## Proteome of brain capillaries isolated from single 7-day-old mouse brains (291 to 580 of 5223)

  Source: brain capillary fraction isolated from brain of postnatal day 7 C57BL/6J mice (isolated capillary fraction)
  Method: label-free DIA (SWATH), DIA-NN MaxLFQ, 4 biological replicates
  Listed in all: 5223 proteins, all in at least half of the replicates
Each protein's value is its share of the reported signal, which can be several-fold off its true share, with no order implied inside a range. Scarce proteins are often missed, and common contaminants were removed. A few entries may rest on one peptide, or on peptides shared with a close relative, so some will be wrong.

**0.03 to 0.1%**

| gene | name |
| --- | --- |
| Acadl | Long-chain specific acyl-CoA dehydrogenase, mitochondrial |
| Agrn | Agrin |
| Anpep | Aminopeptidase N |
| Anxa7 | Annexin A7 |
| Arl6ip5 | PRA1 family protein 3 |
| Atp5mk | ATP synthase F(0) complex subunit k, mitochondrial |
| Atp5pd | ATP synthase peripheral stalk subunit d, mitochondrial |
| Atp5pf | ATP synthase peripheral stalk subunit F6, mitochondrial |
| B2m | Beta-2-microglobulin |
| Bgn | Biglycan |
| Ca4 | Carbonic anhydrase 4 |
| Capza2 | F-actin-capping protein subunit alpha-2 |
| Cfl1 | Cofilin-1 |
| Ckap4 | Cytoskeleton-associated protein 4 |
| Cpq | Carboxypeptidase Q |
| Cpt1a | Carnitine O-palmitoyltransferase 1, liver isoform |
| Cyc1 | Cytochrome c1, heme protein, mitochondrial |
| Dad1 | Dolichyl-diphosphooligosaccharide--protein glycosyltransferase subunit DAD1 |
| Dclk1 | Serine/threonine-protein kinase DCLK1 |
| Dcx | Neuronal migration protein doublecortin |
| Dpysl3 | Dihydropyrimidinase-related protein 3 |
| Ech1 | Delta(3,5)-Delta(2,4)-dienoyl-CoA isomerase, mitochondrial |
| Eftud2/Eef2 | 116 kDa U5 small nuclear ribonucleoprotein component |
| Eif4a3 | Eukaryotic initiation factor 4A-III |
| Emc8 | ER membrane protein complex subunit 8 |
| Etfb | Electron transfer flavoprotein subunit beta |
| Ewsr1 | RNA-binding protein EWS |
| Fbn2 | Fibrillin-2 |
| Fh | Fumarate hydratase, mitochondrial |
| Ganab | Neutral alpha-glucosidase AB |
| Gatd3 | Glutamine amidotransferase-like class 1 domain-containing protein 3, mitochondrial |
| Gna11/Gnaq | Guanine nucleotide-binding protein subunit alpha-11 |
| Gnao1 | Guanine nucleotide-binding protein G(o) subunit alpha |
| Gnb2 | Guanine nucleotide-binding protein G(I)/G(S)/G(T) subunit beta-2 |
| Gpd2 | Glycerol-3-phosphate dehydrogenase, mitochondrial |
| Hadh | Hydroxyacyl-coenzyme A dehydrogenase, mitochondrial |
| Hba | Hemoglobin subunit alpha |
| Hbb-bs | Beta-globin |
| Hk1 | Hexokinase-1 |
| Hnrnpd/Hnrnpdl | Heterogeneous nuclear ribonucleoprotein D0 |
| Hsd17b11 | Estradiol 17-beta-dehydrogenase 11 |
| Hsp90aa1/Hsp90ab1 | Heat shock protein HSP 90-alpha |
| Hsp90ab1 | Heat shock protein HSP 90-beta |
| Hspa12b | Heat shock 70 kDa protein 12B |
| Icam2 | Intercellular adhesion molecule 2 |
| Lama4 | Laminin subunit alpha-4 |
| Lamp1 | Lysosome-associated membrane glycoprotein 1 |
| Lamp2 | Lysosome-associated membrane glycoprotein 2 |
| Ly75 | Lymphocyte antigen 75 |
| M6pr | Cation-dependent mannose-6-phosphate receptor |
| Maob | Amine oxidase [flavin-containing] B |
| Mfap2 | Microfibrillar-associated protein 2 |
| Mpdu1 | Mannose-P-dolichol utilization defect 1 protein |
| Myl1/Myl3 | Myosin light chain 1/3, skeletal muscle isoform |
| Myo1b | Unconventional myosin-Ib |
| Myo1c | Unconventional myosin-Ic |
| Ncl | Nucleolin |
| Ncln | BOS complex subunit NCLN |
| Ndufs2 | NADH dehydrogenase [ubiquinone] iron-sulfur protein 2, mitochondrial |
| Ndufs3 | NADH dehydrogenase [ubiquinone] iron-sulfur protein 3, mitochondrial |
| Ndufv1 | NADH dehydrogenase [ubiquinone] flavoprotein 1, mitochondrial |
| Nefh/Krt6a/Krt2/… | Neurofilament heavy polypeptide |
| Nme1/Nme2 | Nucleoside diphosphate kinase A |
| Npm1 | Nucleophosmin |
| Nup85 | Nuclear pore complex protein Nup85 |
| Ogdh | 2-oxoglutarate dehydrogenase complex component E1 |
| Pc | Pyruvate carboxylase, mitochondrial |
| Pcbp3/Pcbp1/Pcbp2 | Poly(rC)-binding protein 3 |
| Pdha1 | Pyruvate dehydrogenase E1 component subunit alpha, somatic form, mitochondrial |
| Pmpcb/Uqcrc1 | Mitochondrial-processing peptidase subunit beta |
| Prdx5 | Peroxiredoxin-5, mitochondrial |
| Rab10 | Ras-related protein Rab-10 |
| Rab11b | Ras-related protein Rab-11B |
| Rab14 | Ras-related protein Rab-14 |
| Rab1a/Rab1b | Ras-related protein Rab-1A |
| Rap1a/Rap1b | Ras-related protein Rap-1A |
| Rpl17 | Large ribosomal subunit protein uL22 |
| Rpl21 | Large ribosomal subunit protein eL21 |
| Rpl23a | Large ribosomal subunit protein uL23 |
| Rpl24 | Large ribosomal subunit protein eL24 |
| Rpl29 | Large ribosomal subunit protein eL29 |
| Rpl36 | Large ribosomal subunit protein eL36 |
| Rpl5 | Large ribosomal subunit protein uL18 |
| Rps20 | Small ribosomal subunit protein uS10 |
| Sap18 | Histone deacetylase complex subunit SAP18 |
| Sec11a | Signal peptidase complex catalytic subunit SEC11A |
| Septin7/Septin10 | Septin-7 |
| Sf3b1 | Splicing factor 3B subunit 1 |
| Slc25a11 | Mitochondrial 2-oxoglutarate/malate carrier protein |
| Slc25a20 | Mitochondrial carnitine/acylcarnitine carrier protein |
| Snrnp200 | U5 small nuclear ribonucleoprotein 200 kDa helicase |
| Snrpa | U1 small nuclear ribonucleoprotein A |
| Sptan1 | Spectrin alpha chain, non-erythrocytic 1 |
| Sptbn1 | Spectrin beta chain, non-erythrocytic 1 |
| Sri | Sorcin |
| Ssr4 | Translocon-associated protein subunit delta |
| Suclg1 | Succinate--CoA ligase [ADP/GDP-forming] subunit alpha, mitochondrial |
| Tecr | Very-long-chain enoyl-CoA reductase |
| Thsd4 | Thrombospondin type-1 domain-containing protein 4 |
| Tjp1 | Tight junction protein 1 |
| Tmod3/Tmod2 | Tropomodulin-3 |
| Tubb2b | Tubulin beta-2B chain |
| Tufm | Elongation factor Tu, mitochondrial |
| Uqcr10 | Cytochrome b-c1 complex subunit 9 |
| Uqcrq | Cytochrome b-c1 complex subunit 8 |
| Vcp | Transitional endoplasmic reticulum ATPase |
| Ywhaz | 14-3-3 protein zeta/delta |

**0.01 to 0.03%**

| gene | description |
| --- | --- |
| Acaa1a | 3-ketoacyl-CoA thiolase A, peroxisomal |
| Acadm | Medium-chain specific acyl-CoA dehydrogenase, mitochondrial |
| Acadvl | Very long-chain specific acyl-CoA dehydrogenase, mitochondrial |
| Acin1 | Apoptotic chromatin condensation inducer in the nucleus |
| Actn4/Actn1 | Alpha-actinin-4 |
| Adgb | Androglobin |
| Ahnak | AHNAK nucleoprotein (desmoyokin) |
| Ak2 | Adenylate kinase 2, mitochondrial |
| Aldh4a1 | Delta-1-pyrroline-5-carboxylate dehydrogenase, mitochondrial |
| Anxa4 | Annexin A4 |
| Ap2a1/Ap2a2 | AP-2 complex subunit alpha-1 |
| Ap2m1 | AP-2 complex subunit mu |
| Ap2s1 | AP-2 complex subunit sigma |
| Arglu1 | Arginine and glutamate-rich protein 1 |
| Arpc2 | Actin-related protein 2/3 complex subunit 2 |
| Arpc4 | Actin-related protein 2/3 complex subunit 4 |
| Atp1b2 | Sodium/potassium-transporting ATPase subunit beta-2 |
| Atp6v0d1 | V-type proton ATPase subunit d 1 |
| Calu | Calumenin |
| Capzb | F-actin-capping protein subunit beta |
| Cavin1 | Caveolae-associated protein 1 |
| Cct3 | T-complex protein 1 subunit gamma |
| Cct4 | T-complex protein 1 subunit delta |
| Cct8 | T-complex protein 1 subunit theta |
| Cd151 | CD151 antigen |
| Cd81 | CD81 antigen |
| Cds2 | Phosphatidate cytidylyltransferase 2 |
| Cept1 | Choline/ethanolaminephosphotransferase 1 |
| Chmp4b | Charged multivesicular body protein 4b |
| Ckb | Creatine kinase B-type |
| Clptm1 | Putative lipid scramblase CLPTM1 |
| Clta | Clathrin light chain A |
| Col12a1 | Collagen alpha-1(XII) chain |
| Col18a1 | Collagen alpha-1(XVIII) chain |
| Col4a5 | Col4a5 protein |
| Comt | Catechol O-methyltransferase |
| Cpne2/Cpne7/Cpne4/… | Copine-2 |
| Crygd/Cryga/Cryge/… | Gamma-crystallin D |
| Ctnna1/Ctnna2 | Catenin alpha-1 |
| Ctnnb1 | Catenin beta-1 |
| Cyb5a | Cytochrome b5 |
| Dag1 | Dystroglycan 1 |
| Ddx23 | RNA helicase |
| Dync1h1 | Cytoplasmic dynein 1 heavy chain 1 |
| Echs1 | Enoyl-CoA hydratase, mitochondrial |
| Eif3a | Eukaryotic translation initiation factor 3 subunit A |
| Eif4a2/Eif4a1 | Eukaryotic initiation factor 4A-II |
| Eno1 | Alpha-enolase |
| Ergic1 | Endoplasmic reticulum-Golgi intermediate compartment protein 1 |
| Erlin2 | Erlin-2 |
| Erp44 | Endoplasmic reticulum resident protein 44 |
| Esam | Endothelial cell-selective adhesion molecule |
| Esyt2 | Extended synaptotagmin-2 |
| Etfa | Electron transfer flavoprotein subunit alpha, mitochondrial |
| Etfdh | Electron transfer flavoprotein-ubiquinone oxidoreductase, mitochondrial |
| Ezr/Msn/Rdx | Ezrin |
| Fbl | rRNA 2'-O-methyltransferase fibrillarin |
| Fbll1 | RNA 2'-O-methyltransferase FBLL1 |
| Fcgrt | IgG receptor FcRn large subunit p51 |
| Fgb | Fibrinogen beta chain |
| Fkbp10 | Peptidyl-prolyl cis-trans isomerase FKBP10 |
| Flna | Filamin-A |
| Fmod | Fibromodulin |
| Gatm | Glycine amidinotransferase, mitochondrial |
| Glg1 | Golgi apparatus protein 1 |
| Gng5 | Guanine nucleotide-binding protein G(I)/G(S)/G(O) subunit gamma-5 |
| Gpm6a | Neuronal membrane glycoprotein M6-a |
| Hm13 | Signal peptide peptidase |
| Hmga1 | High mobility group protein HMG-I/HMG-Y |
| Hnrnpab/Hnrnpdl | Heterogeneous nuclear ribonucleoprotein A/B |
| Hnrnpdl | Heterogeneous nuclear ribonucleoprotein D-like |
| Hnrnpm | Heterogeneous nuclear ribonucleoprotein M |
| Hsd17b10 | 3-hydroxyacyl-CoA dehydrogenase type-2 |
| Hsd17b4 | Peroxisomal multifunctional enzyme type 2 |
| Hyou1 | Hypoxia up-regulated protein 1 |
| Idh3a | Isocitrate dehydrogenase [NAD] subunit alpha, mitochondrial |
| Idh3b | Isocitrate dehydrogenase |
| Immt | MICOS complex subunit Mic60 |
| Ina | Alpha-internexin |
| Itga6 | Integrin alpha-6 |
| Itga7 | Integrin alpha-7 |
| Kiaa1549 | UPF0606 protein KIAA1549 |
| Kit/Pdgfrb/Pdgfra/… | Mast/stem cell growth factor receptor Kit |
| Lama2 | Laminin subunit alpha-2 |
| Ldha | L-lactate dehydrogenase A chain |
| Lgals1 | Galectin-1 |
| Lman1 | Protein ERGIC-53 |
| Ly6c1 | Lymphocyte antigen 6C1 |
| Magt1 | Dolichyl-diphosphooligosaccharide--protein glycosyltransferase subunit MAGT1 |
| Matr3 | Matrin-3 |
| Mdh1 | Malate dehydrogenase, cytoplasmic |
| Mtch2 | Mitochondrial carrier homolog 2 |
| Naalad2 | N-acetylated-alpha-linked acidic dipeptidase 2 |
| Ncam1 | Neural cell adhesion molecule 1 |
| Ndufa10 | NADH dehydrogenase [ubiquinone] 1 alpha subcomplex subunit 10, mitochondrial |
| Ndufa5 | NADH dehydrogenase [ubiquinone] 1 alpha subcomplex subunit 5 |
| Ndufa6 | NADH dehydrogenase [ubiquinone] 1 alpha subcomplex subunit 6 |
| Ndufa9 | NADH dehydrogenase [ubiquinone] 1 alpha subcomplex subunit 9, mitochondrial |
| Ndufb10 | NADH dehydrogenase [ubiquinone] 1 beta subcomplex subunit 10 |
| Ndufb4 | NADH dehydrogenase [ubiquinone] 1 beta subcomplex subunit 4 |
| Ndufb5 | NADH dehydrogenase [ubiquinone] 1 beta subcomplex subunit 5, mitochondrial |
| Ndufb6 | NADH dehydrogenase [ubiquinone] 1 beta subcomplex subunit 6 |
| Ndufc2 | NADH dehydrogenase [ubiquinone] 1 subunit C2 |
| Ndufs4 | NADH dehydrogenase [ubiquinone] iron-sulfur protein 4, mitochondrial |
| Ndufs6 | NADH dehydrogenase [ubiquinone] iron-sulfur protein 6, mitochondrial |
| Ndufv2 | NADH dehydrogenase [ubiquinone] flavoprotein 2, mitochondrial |
| Nedd4/Nedd4l | E3 ubiquitin-protein ligase NEDD4 |
| Nfic/Nfix/Nfib/… | Nuclear factor 1 C-type |
| Nipsnap3b | Protein NipSnap homolog 3B |
| Nop56 | Nucleolar protein 56 |
| Nptn | Neuroplastin |
| Oat | Ornithine aminotransferase, mitochondrial |
| Ostc | Oligosaccharyltransferase complex subunit OSTC |
| Oxct1 | Succinyl-CoA:3-ketoacid coenzyme A transferase 1, mitochondrial |
| Pabpc1 | Polyadenylate-binding protein 1 |
| Pcbp1 | Poly(rC)-binding protein 1 |
| Pcbp2 | Poly(rC)-binding protein 2 |
| Pdhb | Pyruvate dehydrogenase E1 component subunit beta, mitochondrial |
| Pdia4 | Protein disulfide-isomerase A4 |
| Phf5a | PHD finger-like domain-containing protein 5A |
| Pmpca | Mitochondrial-processing peptidase subunit alpha |
| Pon2 | Serum paraoxonase/arylesterase 2 |
| Postn | Periostin |
| Ppp2cb/Ppp2ca | Serine/threonine-protein phosphatase 2A catalytic subunit beta isoform |
| Prdx1 | Peroxiredoxin-1 |
| Prdx2 | Peroxiredoxin-2 |
| Prpf19 | Pre-mRNA-processing factor 19 |
| Prpf8 | Pre-mRNA-processing-splicing factor 8 |
| Psmd8 | 26S proteasome non-ATPase regulatory subunit 8 |
| Psme1 | Proteasome activator complex subunit 1 |
| Pspc1 | Paraspeckle component 1 |
| Rab1b | Ras-related protein Rab-1B |
| Rab5c/Rab5b/Rab5a | Ras-related protein Rab-5C |
| Rab7a | Ras-related protein Rab-7a |
| Raly | RNA-binding protein Raly |
| Ran | GTP-binding nuclear protein Ran |
| Rbbp4/Rbbp7 | Histone-binding protein RBBP4 |
| Rbm39 | RNA-binding protein 39 |
| Rbmxl1 | RNA binding motif protein, X-linked-like-1 |
| Rpl36a | Large ribosomal subunit protein eL42 |
| Rpl39 | Large ribosomal subunit protein eL39 |
| Rras/Rras2 | Ras-related protein R-Ras |
| Rtn3 | Reticulon-3 |
| Saa3 | Serum amyloid A-3 protein |
| Sec61b | Protein transport protein Sec61 subunit beta |
| Septin11/Septin8 | Septin-11 |
| Sf3b3 | Splicing factor 3B subunit 3 |
| Sf3b6 | Splicing factor 3B subunit 6 |
| Sfxn3 | Sideroflexin-3 |
| Sh3gl1/Sh3gl2 | Endophilin-A2 |
| Slc1a4 | Neutral amino acid transporter A |
| Slc25a1 | Tricarboxylate transport protein, mitochondrial |
| Slc25a12/Slc25a13 | Electrogenic aspartate/glutamate antiporter SLC25A12, mitochondrial |
| Slc38a3 | Sodium-coupled neutral amino acid transporter 3 |
| Slc6a6 | Sodium- and chloride-dependent taurine transporter |
| Snrpd1 | Small nuclear ribonucleoprotein Sm D1 |
| Snrpg | Small nuclear ribonucleoprotein G |
| Spcs3 | Signal peptidase complex subunit 3 |
| Sptbn4 | Spectrin beta chain |
| Srsf4 | Serine/arginine-rich splicing factor 4 |
| Srsf6 | Serine/arginine-rich splicing factor 6 |
| Sucla2 | Succinate--CoA ligase [ADP-forming] subunit beta, mitochondrial |
| Surf4 | Surfeit locus protein 4 |
| Syncrip | Heterogeneous nuclear ribonucleoprotein Q |
| Sypl1 | Synaptophysin-like protein 1 |
| Tardbp | TAR DNA-binding protein 43 |
| Tcp1 | T-complex protein 1 subunit alpha |
| Tex2 | Testis-expressed protein 2 |
| Tm9sf2 | Transmembrane 9 superfamily member 2 |
| Tm9sf3 | Transmembrane 9 superfamily member 3 |
| Tmem33 | Transmembrane protein 33 |
| Tmem43 | Transmembrane protein 43 |
| Tmx3 | Protein disulfide-isomerase TMX3 |
| Tnik/Mink1 | Traf2 and NCK-interacting protein kinase |
| Tnnc2 | Troponin C, skeletal muscle |
| Top1 | DNA topoisomerase 1 |
| Top2a/Top2b | DNA topoisomerase 2-alpha |
| Ttr | Transthyretin |
| U2af2 | Splicing factor U2AF 65 kDa subunit |
| Uchl1 | Ubiquitin carboxyl-terminal hydrolase isozyme L1 |
| Vwf | von Willebrand factor |
| Ywhae | 14-3-3 protein epsilon |
| Zmpste24 | CAAX prenyl protease 1 homolog |